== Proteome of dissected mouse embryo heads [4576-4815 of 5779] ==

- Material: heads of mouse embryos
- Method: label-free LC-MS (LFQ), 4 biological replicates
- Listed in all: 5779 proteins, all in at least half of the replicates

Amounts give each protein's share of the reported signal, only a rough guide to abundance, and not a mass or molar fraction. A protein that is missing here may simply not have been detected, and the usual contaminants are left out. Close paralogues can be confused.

- Gabarapl2 – Gamma-aminobutyric acid receptor-associated protein-like 2 — 6.5 ppm, seen in 2 of 4
- Postn – Periostin — 6.5 ppm, seen in 3 of 4
- Fkbp11 – Peptidyl-prolyl cis-trans isomerase FKBP11 — 6.5 ppm
- Slc30a7 – Zinc transporter 7 — 6.5 ppm, seen in 3 of 4
- Rictor – Rapamycin-insensitive companion of mTOR — 6.5 ppm
- Arl2bp – ADP-ribosylation factor-like protein 2-binding protein — 6.5 ppm
- Shcbp1 – SHC SH2 domain-binding protein 1 — 6.5 ppm
- Coro1a – Coronin — 6.4 ppm
- Ift172 – Intraflagellar transport protein 172 homolog — 6.4 ppm
- Esrp1 – Epithelial splicing regulatory protein 1 — 6.4 ppm
- Hsdl1 – Inactive hydroxysteroid dehydrogenase-like protein 1 — 6.4 ppm
- Bcr – Breakpoint cluster region protein — 6.4 ppm
- Kat14 – Cysteine-rich protein 2-binding protein — 6.4 ppm
- Twnk – Twinkle mtDNA helicase — 6.4 ppm
- Smyd1 – Histone-lysine N-methyltransferase Smyd1 — 6.4 ppm, seen in 3 of 4
- Vamp4 – Vesicle-associated membrane protein 4 — 6.4 ppm
- Syf2 – Pre-mRNA-splicing factor SYF2 — 6.4 ppm
- Map3k20 – Protein kinase domain-containing protein — 6.4 ppm
- Rcbtb1 – RCC1 and BTB domain-containing protein 1 — 6.4 ppm, seen in 3 of 4
- Erf – ETS domain-containing transcription factor ERF — 6.4 ppm, seen in 3 of 4
- Ptpn6 – Tyrosine-protein phosphatase non-receptor type 6 — 6.4 ppm
- Kdm6b – Lysine-specific demethylase 6B — 6.4 ppm
- Serpinf1 – Pigment epithelium-derived factor — 6.4 ppm, seen in 3 of 4
- Tti1 – TELO2-interacting protein 1 homolog — 6.4 ppm
- Arhgap10 – Rho GTPase-activating protein 10 — 6.4 ppm
- Tfe3 – Transcription factor E3 — 6.4 ppm, seen in 3 of 4
- Slc25a15 – Mitochondrial ornithine transporter 1 — 6.4 ppm
- Gas1 – Growth arrest-specific protein 1 — 6.4 ppm, seen in 3 of 4
- Caap1 – Caspase activity and apoptosis inhibitor 1 — 6.4 ppm
- Rdh13 – Retinol dehydrogenase 13 — 6.3 ppm
- Atg16l1 – Autophagy-related protein 16-1 — 6.3 ppm
- Pms2 – Mismatch repair endonuclease PMS2 — 6.3 ppm, seen in 3 of 4
- Atxn7l3b – Ataxin-7-like protein 3B — 6.3 ppm, seen in 3 of 4
- Zfp442 – Zinc finger protein 442 — 6.3 ppm
- Mms22l – Protein MMS22-like — 6.3 ppm
- Ctdspl2 – CTD small phosphatase-like protein 2 — 6.3 ppm
- Ccdc51 – Mitochondrial potassium channel — 6.3 ppm
- Atp6ap2 – Renin receptor — 6.3 ppm
- Baiap2l1 – BAR/IMD domain-containing adapter protein 2-like 1 — 6.3 ppm, seen in 3 of 4
- Neo1 – Neogenin — 6.3 ppm
- Ift56 – Intraflagellar transport protein 56 — 6.3 ppm
- Mib1 – E3 ubiquitin-protein ligase MIB1 — 6.3 ppm
- Lyrm4 – LYR motif-containing protein 4 — 6.3 ppm
- Ubxn6 – UBX domain-containing protein 6 — 6.3 ppm
- Tmem87a – Transmembrane protein 87A — 6.3 ppm
- Ccnl2 – Cyclin-L2 — 6.3 ppm
- Atg2b – Autophagy-related protein 2 homolog B — 6.3 ppm
- Rcsd1 – CapZ-interacting protein — 6.2 ppm, seen in 3 of 4
- Kmt2a – Histone-lysine N-methyltransferase 2A — 6.2 ppm
- Lrrc57 – Leucine-rich repeat-containing protein 57 — 6.2 ppm, seen in 3 of 4
- Akap11 – A kinase anchor protein 11 — 6.2 ppm
- Hexb – Beta-hexosaminidase subunit beta — 6.2 ppm
- Noa1 – Nitric oxide-associated protein 1 — 6.2 ppm
- Emilin2 – EMILIN-2 — 6.2 ppm, seen in 3 of 4
- Rab24 – Ras-related protein Rab-24 — 6.2 ppm
- Ncaph2 – Condensin-2 complex subunit H2 — 6.2 ppm
- Chd3 – Chromodomain helicase DNA binding protein 3 — 6.2 ppm
- Mettl9 – Protein-L-histidine N-pros-methyltransferase — 6.2 ppm
- Sptb – Spectrin beta chain, erythrocytic — 6.2 ppm, seen in 3 of 4
- Gpsm2 – G-protein-signaling modulator 2 — 6.2 ppm
- Rabepk – Rab9 effector protein with kelch motifs — 6.2 ppm
- Trappc6b – Trafficking protein particle complex subunit 6B — 6.2 ppm
- Mboat7 – Membrane-bound acylglycerophosphatidylinositol O-acyltransferase MBOAT7 — 6.2 ppm
- LOC72520 – LOC72520 protein — 6.2 ppm, seen in 3 of 4
- Zbed6 – Zinc finger BED domain-containing protein 6 — 6.2 ppm, seen in 2 of 4
- Myl9 – Myosin regulatory light polypeptide 9 — 6.2 ppm, seen in 3 of 4
- Golm2 – Protein GOLM2 — 6.2 ppm
- Tusc3 – Dolichyl-diphosphooligosaccharide--protein glycosyltransferase subunit TUSC3 — 6.1 ppm, seen in 3 of 4
- Mrpl33 – Large ribosomal subunit protein bL33m — 6.1 ppm, seen in 3 of 4
- Acp6 – Lysophosphatidic acid phosphatase type 6 — 6.1 ppm
- Aftph – Aftiphilin — 6.1 ppm
- Mfn2 – Mitofusin-2 — 6.1 ppm
- Aasdhppt – L-aminoadipate-semialdehyde dehydrogenase-phosphopantetheinyl transferase — 6.1 ppm
- Ubn2 – Ubinuclein-2 — 6.1 ppm
- Ogfod3 – 2-oxoglutarate and iron-dependent oxygenase domain-containing protein 3 — 6.1 ppm
- Rhob – Rho-related GTP-binding protein RhoB — 6.1 ppm
- Pigx – GPI alpha-1,4-mannosyltransferase I, stabilizing subunit — 6.1 ppm
- Dab2ip – Disabled homolog 2-interacting protein — 6.1 ppm
- Ciao2a – Cytosolic iron-sulfur assembly component 2A — 6.1 ppm
- Trappc1 – Trafficking protein particle complex subunit 1 — 6.1 ppm
- Vps39 – Vam6/Vps39-like protein — 6 ppm
- Armcx2 – Armadillo repeat-containing X-linked protein 2 — 6 ppm
- Adam17 – Disintegrin and metalloproteinase domain-containing protein 17 — 6 ppm
- Myo1e – Unconventional myosin-Ie — 6 ppm
- Ppp1r18 – Phostensin — 6 ppm, seen in 3 of 4
- Mrpl54 – Large ribosomal subunit protein mL54 — 6 ppm, seen in 3 of 4
- Traf6 – TNF receptor-associated factor 6 — 6 ppm
- Casp9 – Caspase-9 — 6 ppm
- Endog – Endonuclease G, mitochondrial — 6 ppm
- Slc38a4 – Sodium-coupled neutral amino acid transporter 4 — 6 ppm, seen in 3 of 4
- Irf2bpl – Probable E3 ubiquitin-protein ligase IRF2BPL — 6 ppm
- Rnf7 – RING-box protein 2 — 6 ppm, seen in 2 of 4
- Trim2 – Tripartite motif-containing protein 2 — 6 ppm
- Septin8 – Septin-8 — 6 ppm
- Ndufb6 – NADH dehydrogenase [ubiquinone] 1 beta subcomplex subunit 6 — 6 ppm
- Lyplal1 – Lysophospholipase-like protein 1 — 6 ppm, seen in 3 of 4
- Pde6d – Retinal rod rhodopsin-sensitive cGMP 3',5'-cyclic phosphodiesterase subunit delta — 6 ppm, seen in 2 of 4
- Eif4ebp2 – Eukaryotic translation initiation factor 4E-binding protein 2 — 6 ppm
- Atf2 – Cyclic AMP-dependent transcription factor ATF-2 — 6 ppm
- Ass1 – Argininosuccinate synthase — 6 ppm
- Prpf18 – Pre-mRNA-splicing factor 18 — 6 ppm
- Pip4k2c – Phosphatidylinositol 5-phosphate 4-kinase type-2 gamma — 6 ppm, seen in 3 of 4
- Rasa3 – Ras GTPase-activating protein 3 — 6 ppm
- Rere – Arginine-glutamic acid dipeptide repeats protein — 5.9 ppm
- Tmem47 – Transmembrane protein 47 — 5.9 ppm
- Hint2 – Adenosine 5'-monophosphoramidase HINT2 — 5.9 ppm
- Evi5 – Ecotropic viral integration site 5 protein — 5.9 ppm, seen in 3 of 4
- Hsd17b11 – Estradiol 17-beta-dehydrogenase 11 — 5.9 ppm
- Snapc4 – snRNA-activating protein complex subunit 4 — 5.9 ppm
- Rflnb – Refilin-B — 5.9 ppm
- Avl9 – Late secretory pathway protein AVL9 homolog — 5.9 ppm
- Kbtbd8 – Kelch repeat and BTB domain-containing protein 8 — 5.9 ppm
- Sacs – Sacsin — 5.9 ppm
- Rufy1 – RUN and FYVE domain-containing protein 1 — 5.9 ppm
- 1810030O07Rik – Uncharacterized protein CXorf38 homolog — 5.9 ppm
- Tgfbi – Transforming growth factor-beta-induced protein ig-h3 — 5.9 ppm, seen in 3 of 4
- Brap – BRCA1-associated protein — 5.9 ppm
- Tcf20 – Transcription factor 20 — 5.9 ppm, seen in 3 of 4
- Atp9b – Probable phospholipid-transporting ATPase IIB — 5.9 ppm, seen in 2 of 4
- Nrm – Nurim — 5.9 ppm
- Pycr1 – Pyrroline-5-carboxylate reductase 1, mitochondrial — 5.9 ppm, seen in 3 of 4
- Chchd1 – Small ribosomal subunit protein mS37 — 5.9 ppm
- Nipsnap2 – Protein NipSnap homolog 2 — 5.9 ppm
- Edem3 – ER degradation-enhancing alpha-mannosidase-like protein 3 — 5.9 ppm
- Msl1 – Male-specific lethal 1 homolog — 5.8 ppm
- Vrk3 – Serine/threonine-protein kinase VRK3 — 5.8 ppm
- Ammecr1 – Nuclear protein AMMECR1 — 5.8 ppm
- Arfrp1 – ADP-ribosylation factor-related protein 1 — 5.8 ppm
- Rmnd5a – E3 ubiquitin-protein ligase RMND5A — 5.8 ppm
- Zbtb9 – Zinc finger and BTB domain-containing protein 9 — 5.8 ppm
- Map6 – Microtubule-associated protein 6 — 5.8 ppm, seen in 2 of 4
- Stab1 – Stabilin-1 — 5.8 ppm, seen in 3 of 4
- Lrrc42 – Leucine-rich repeat-containing protein 42 — 5.8 ppm
- Phc1 – Polyhomeotic-like protein 1 — 5.8 ppm
- Mid1 – E3 ubiquitin-protein ligase Midline-1 — 5.8 ppm
- Gan – Gigaxonin — 5.8 ppm
- Ecsit – Evolutionarily conserved signaling intermediate in Toll pathway, mitochondrial — 5.8 ppm
- Mapk9 – Mitogen-activated protein kinase 9 — 5.8 ppm
- Efemp2 – EGF-containing fibulin-like extracellular matrix protein 2 — 5.8 ppm, seen in 3 of 4
- Smg9 – Nonsense-mediated mRNA decay factor SMG9 — 5.8 ppm
- Tm9sf1 – Transmembrane 9 superfamily member 1 — 5.8 ppm
- Timm22 – Mitochondrial import inner membrane translocase subunit Tim22 — 5.8 ppm, seen in 3 of 4
- Zfyve19 – Abscission/NoCut checkpoint regulator — 5.7 ppm, seen in 3 of 4
- Hexa – Beta-hexosaminidase subunit alpha — 5.7 ppm
- Ca3 – Carbonic anhydrase 3 — 5.7 ppm
- Pithd1 – PITH domain-containing protein 1 — 5.7 ppm
- Gnao1 – Guanine nucleotide-binding protein G(o) subunit alpha — 5.7 ppm
- Uap1l1 – UDP-N-acetylhexosamine pyrophosphorylase-like protein 1 — 5.7 ppm
- Ckap2l – Cytoskeleton-associated protein 2-like — 5.7 ppm, seen in 3 of 4
- Ccny – Cyclin-Y — 5.7 ppm
- Fastkd5 – FAST kinase domain-containing protein 5, mitochondrial — 5.7 ppm, seen in 3 of 4
- Trnau1ap – tRNA selenocysteine 1-associated protein 1 — 5.7 ppm, seen in 3 of 4
- Smoc1 – SPARC-related modular calcium-binding protein 1 — 5.7 ppm
- Cachd1 – VWFA and cache domain-containing protein 1 — 5.7 ppm, seen in 3 of 4
- Mau2 – MAU2 chromatid cohesion factor homolog — 5.7 ppm
- Agl – Glycogen debranching enzyme — 5.7 ppm
- Stx4 – Syntaxin-4 — 5.7 ppm
- Tubb4a – Tubulin beta-4A chain — 5.7 ppm, seen in 3 of 4
- Lonp2 – Lon protease homolog 2, peroxisomal — 5.7 ppm
- Znhit3 – Zinc finger HIT domain-containing protein 3 — 5.7 ppm
- Relch – RAB11-binding protein RELCH — 5.7 ppm
- Fech – Ferrochelatase, mitochondrial — 5.7 ppm
- Micos13 – MICOS complex subunit MIC13 — 5.7 ppm, seen in 3 of 4
- Q9D7E4 – UPF0449 protein C19orf25 homolog — 5.7 ppm
- Fbxo3 – F-box only protein 3 — 5.6 ppm
- Haus8 – HAUS augmin-like complex subunit 8 — 5.6 ppm
- Mrm3 – rRNA methyltransferase 3, mitochondrial — 5.6 ppm
- Smug1 – Single-strand selective monofunctional uracil DNA glycosylase — 5.6 ppm, seen in 3 of 4
- Rusf1 – RUS family member 1 — 5.6 ppm, seen in 3 of 4
- Gab1 – GRB2-associated-binding protein 1 — 5.6 ppm
- Ddx19b – RNA helicase — 5.6 ppm
- Kdm2b – Lysine-specific demethylase 2B — 5.6 ppm
- Golga1 – Golgin subfamily A member 1 — 5.6 ppm
- Sco2 – Protein SCO2 homolog, mitochondrial — 5.6 ppm
- Otud5 – OTU domain-containing protein 5 — 5.6 ppm
- Upf3b – UPF3 regulator of nonsense transcripts homolog B (yeast) — 5.6 ppm
- Slc35a1 – CMP-sialic acid transporter — 5.6 ppm, seen in 3 of 4
- Ggps1 – Geranylgeranyl pyrophosphate synthase — 5.6 ppm
- Pdpk1 – 3-phosphoinositide-dependent protein kinase 1 — 5.6 ppm
- Ift70a1/Ift70b/Ift70a2 – Intraflagellar transport protein 70A1 — 5.6 ppm
- Scaf1 – Splicing factor, arginine/serine-rich 19 — 5.6 ppm, seen in 3 of 4
- Tmsb10 – Thymosin beta-10 — 5.6 ppm, seen in 2 of 4
- Man1b1 – Endoplasmic reticulum mannosyl-oligosaccharide 1,2-alpha-mannosidase — 5.6 ppm
- Tmem120a – Transmembrane protein 120A — 5.6 ppm
- Ciao3 – Cytosolic iron-sulfur assembly component 3 — 5.6 ppm
- Akap10 – A-kinase anchor protein 10, mitochondrial — 5.6 ppm
- Nf1 – Neurofibromin — 5.5 ppm
- Aebp2 – Zinc finger protein AEBP2 — 5.5 ppm
- Isca1 – Iron-sulfur cluster assembly 1 homolog, mitochondrial — 5.5 ppm
- Szrd1 – SUZ RNA-binding domain-containing — 5.5 ppm
- Hagh – Hydroxyacylglutathione hydrolase, mitochondrial — 5.5 ppm
- Cyb5r4 – Cytochrome b5 reductase 4 — 5.5 ppm
- Dph1 – 2-(3-amino-3-carboxypropyl)histidine synthase subunit 1 — 5.5 ppm
- Fryl – FRY like transcription coactivator — 5.5 ppm
- Slc29a1 – Equilibrative nucleoside transporter 1 — 5.5 ppm
- Lsr – Lipolysis-stimulated lipoprotein receptor — 5.5 ppm
- Wdr62 – WD repeat-containing protein 62 — 5.5 ppm
- Polr2m – DNA-directed RNA polymerase II subunit GRINL1A — 5.5 ppm, seen in 3 of 4
- Cds2 – Phosphatidate cytidylyltransferase 2 — 5.5 ppm
- Etnk1 – Ethanolamine kinase 1 — 5.5 ppm
- Cnn1 – Calponin-1 — 5.5 ppm, seen in 3 of 4
- Dtl – Denticleless protein homolog — 5.5 ppm, seen in 3 of 4
- Pigu – GPI-anchor transamidase component PIGU — 5.5 ppm
- Trappc13 – Trafficking protein particle complex subunit 13 — 5.5 ppm
- Hsd17b7 – 3-keto-steroid reductase/17-beta-hydroxysteroid dehydrogenase 7 — 5.5 ppm, seen in 3 of 4
- Ttf1 – Transcription termination factor 1 — 5.5 ppm
- Yipf3 – Protein YIPF3 — 5.5 ppm
- Tnc – Tenascin — 5.5 ppm, seen in 3 of 4
- Pcolce – Procollagen C-endopeptidase enhancer 1 — 5.5 ppm, seen in 3 of 4
- Oxa1l – Mitochondrial inner membrane protein OXA1L — 5.5 ppm
- Arb2a – Cotranscriptional regulator ARB2A — 5.5 ppm, seen in 3 of 4
- Rab12 – Ras-related protein Rab-12 — 5.5 ppm, seen in 3 of 4
- Nenf – Neudesin — 5.5 ppm, seen in 3 of 4
- 4930453N24Rik – Uncharacterized protein C3orf38 homolog — 5.5 ppm
- Ncbp2as2 – Ncbp2 antisense 2 (head to head) — 5.4 ppm
- Cenpk – Centromere protein K — 5.4 ppm, seen in 3 of 4
- Chchd5 – Coiled-coil-helix-coiled-coil-helix domain-containing protein 5 — 5.4 ppm
- 2310022A10Rik – Uncharacterized protein C19orf47 homolog — 5.4 ppm, seen in 3 of 4
- Arl6ip4 – ADP-ribosylation factor-like protein 6-interacting protein 4 — 5.4 ppm, seen in 3 of 4
- Xpnpep3 – Xaa-Pro aminopeptidase 3 — 5.4 ppm
- Tmt1a – AAM-B protein — 5.4 ppm, seen in 3 of 4
- Daxx – Death domain-associated protein 6 — 5.4 ppm
- Mrps24 – Small ribosomal subunit protein uS3m — 5.4 ppm, seen in 3 of 4
- Oxr1 – Oxidation resistance protein 1 — 5.4 ppm
- G2e3 – G2/M phase-specific E3 ubiquitin-protein ligase — 5.4 ppm, seen in 3 of 4
- Nkap – NF-kappa-B-activating protein — 5.4 ppm
- Nrde2 – Nuclear exosome regulator NRDE2 — 5.4 ppm
- Serpine2 – Glia-derived nexin — 5.4 ppm
- Nmnat1 – Nicotinamide/nicotinic acid mononucleotide adenylyltransferase 1 — 5.4 ppm, seen in 3 of 4
- Mtfr1l – Mitochondrial fission regulator 1-like — 5.4 ppm, seen in 3 of 4
- Cnot6 – CCR4-NOT transcription complex subunit 6 — 5.4 ppm
- Appbp2 – Amyloid protein-binding protein 2 — 5.4 ppm
- Bcl2l1 – Bcl-2-like protein 1 — 5.4 ppm
- Enpp3 – Ectonucleotide pyrophosphatase/phosphodiesterase family member 3 — 5.4 ppm
- Glb1 – Beta-galactosidase — 5.4 ppm
- Rps6ka5 – Ribosomal protein S6 kinase alpha-5 — 5.3 ppm, seen in 2 of 4
- Ifrd2 – Interferon-related developmental regulator 2 — 5.3 ppm
- Znf503 – Zinc finger protein 503 — 5.3 ppm
- Dhx57 – Putative ATP-dependent RNA helicase DHX57 — 5.3 ppm
- Mtmr4 – Phosphatidylinositol-3,5-bisphosphate 3-phosphatase MTMR4 — 5.3 ppm, seen in 3 of 4